**Ssb – Lupus La protein homolog, Rattus norvegicus [P38656]**

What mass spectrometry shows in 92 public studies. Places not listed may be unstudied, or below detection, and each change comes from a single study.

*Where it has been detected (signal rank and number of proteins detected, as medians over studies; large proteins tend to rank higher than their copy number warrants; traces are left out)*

R28 cells — #79 of 4200 (1 study)
INS-1 cells — #240 of 5000 (1 study)
cultured neuronal cells — #300 of 6300 (1 study)
neurointermediate lobe of pituitary — #390 of 7400 (2 studies, 360 to 420)
ovary — #250 of 2400 (1 study)
INS-1E cells — #470 of 6300 (2 studies, 330 to 610)
thymus — #410 of 3800 (1 study)
heart primordium — #640 of 7200 (1 study)
cardiomyocyte-neuron co-culture — #400 of 2500 (1 study)
INS-1 832/13 cells — #450 of 3200 (1 study)
RCS cells — #470 of 3400 (1 study)
oligodendrocyte precursor cells — #480 of 3400 (1 study)
primitive heart tube — #800 of 7100 (1 study)
medial prefrontal cortex — #650 of 4500 (1 study)
PC12 cells — #580 of 3600 (3 studies, 450 to 740)
NR8383 cells — #750 of 6000 (1 study)
astrocytes — #510 of 2200 (2 studies, 500 to 520)
atrial cardiomyocytes — #720 of 4400 (1 study)
lung — #830 of 5100 (3 studies, 770 to 1300)
cardiomyocytes — #720 of 3500 (4 studies, 430 to 890)
cortical neurons — #720 of 3300 (2 studies, 660 to 770)
bone marrow mesenchymal stromal cells — #1100 of 7300 (1 study)
retina — #330 of 690 (1 study)
kidney tubules — #1100 of 5900 (1 study)
ependymal cells — #480 of 1100 (1 study)
spleen — #740 of 2600 (1 study)
prostate — #910 of 3900 (1 study)
cardiac fibroblasts — #780 of 2800 (1 study)
testis — #810 of 3000 (4 studies, 610 to 930)
lateral septum — #920 of 3800 (1 study)
submandibular gland — #1000 of 4700 (1 study)
C6 cells — #490 of 1100 (2 studies, 430 to 560)
right atrium — #1200 of 5700 (1 study)
glomerulus — #1200 of 6200 (1 study)
spermatids — #1100 of 4200 (1 study)
nucleus accumbens — #1300 of 5900 (2 studies, 810 to 1800)
left atrium — #1300 of 5600 (1 study)
spermatocytes — #1100 of 4300 (1 study)
cerebellum molecular layer — #1300 of 5100 (1 study)
hippocampus — #1200 of 4400 (9 studies, middle half 910 to 1700)
Sertoli cells — #1200 of 4400 (1 study)
liver microtissues — #590 of 880 (1 study)
kidney — #1300 of 4000 (6 studies, 840 to 1700)
right ventricle — #1500 of 5300 (1 study)
frontal cortex — #1600 of 5800 (2 studies, 980 to 2200)
left ventricle — #1600 of 5400 (1 study)
heart ventricle — #1000 of 2100 (1 study)
heart — #1500 of 4400 (7 studies, 740 to 2200)
liver — #1300 of 3300 (10 studies, middle half 1200 to 1500)
medial amygdala — #1500 of 4500 (1 study)
cerebellar white matter — #1600 of 4900 (1 study)
neocortex — #1400 of 3300 (1 study)
primary hepatocytes — #1200 of 2200 (1 study)
spinal cord — #2000 of 5500 (4 studies, 1100 to 2300)
colon — #1200 of 1800 (1 study)
brain — #1600 of 3300 (7 studies, 1100 to 1800)
visual cortex — #1200 of 1900 (1 study)
heart left ventricle — #1600 of 3300 (4 studies, 960 to 2200)
trigeminal ganglion — #2200 of 4800 (1 study)
skeletal muscle — #1700 of 2600 (2 studies, 1200 to 2200)
cerebral cortex — #2700 of 3900 (1 study)

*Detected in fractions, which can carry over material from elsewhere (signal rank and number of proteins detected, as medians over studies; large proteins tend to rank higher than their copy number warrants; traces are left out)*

forebrain, nucleus — #63 of 850 (1 study)
INS-1E cells, nucleus — #220 of 9300 (1 study)
L6 myoblasts, membranes — #330 of 6200 (1 study)
liver, microsomes — #340 of 5400 (1 study)
cultured neuronal cells, culture medium — #310 of 2900 (1 study)
spermatids, manchette — #320 of 1700 (1 study)
INS-1E cells, cytoplasm — #720 of 6800 (1 study)
PC12 cells, culture medium — #400 of 1900 (1 study)
INS-1E cells, membranes — #1100 of 9300 (1 study)

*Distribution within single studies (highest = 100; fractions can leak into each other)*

testis 100, spleen 60, lung 55, kidney 40, down to heart 16
testis 100, lung 61, kidney 51, skeletal muscle 25
fractions of INS-1E cells: nucleus 100, cytoplasm 21, whole 18, membranes 9

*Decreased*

3 days of differentiation vs undifferentiated myoblasts, in membrane-enriched fraction of rat L6 myoblast cell line differentiated into myotubes: 1.4-fold (n=3)
ATG5 knockout vs wild type, in rat PC12 cells (total cell lysate): 1.5-fold (n=3)

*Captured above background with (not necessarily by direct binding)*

Cypher-BioID2 pull-down vs BioID2 alone, in streptavidin pull-downs of biotinylated proteins from neonatal rat ventricular cardiomyocytes expressing BioID2: 2.7-fold (n=3)

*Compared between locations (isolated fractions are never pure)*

membrane fraction vs total lysate, in Rattus norvegicus INS-1E cells: 2.4-fold lower (n=3)
nucleus vs total lysate, in Rattus norvegicus INS-1E cells: 5.2-fold higher (n=3)
leg muscle vs kidney, in Rattus norvegicus: 1.7-fold lower (n=4)
testis vs liver, both fresh frozen, in Rattus norvegicus: 3-fold higher (n=4)
testis vs kidney, in Rattus norvegicus: 2-fold higher (n=4)
testis vs liver, in Rattus norvegicus: 2.4-fold higher (n=3)